== I79_009191 Basigin in Cricetulus griseus [G3HF38] ==

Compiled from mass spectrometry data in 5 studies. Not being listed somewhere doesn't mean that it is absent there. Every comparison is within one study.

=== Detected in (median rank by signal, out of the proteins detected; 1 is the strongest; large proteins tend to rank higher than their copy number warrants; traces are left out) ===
* CHO-K1GS cells  rank 250 of 4700 (1 study)
* CHO-K1 cells  rank 500 of 3700 (4 studies, 230 to 1400)

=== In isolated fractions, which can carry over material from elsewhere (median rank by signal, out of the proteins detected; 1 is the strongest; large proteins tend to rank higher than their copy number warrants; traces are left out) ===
* CHO-K1 cells, microvesicles  rank 25 of 300 (1 study)
* CHO-K1 cells, extracellular vesicles  rank 32 of 280 (1 study)
* CHO cells, subcellular fractions pooled  rank 170 of 4600 (1 study)

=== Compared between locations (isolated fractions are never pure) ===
* small extracellular vesicles vs microvesicles, late death phase — Cricetulus griseus CHO-K1 cells — 18× lower (n=2)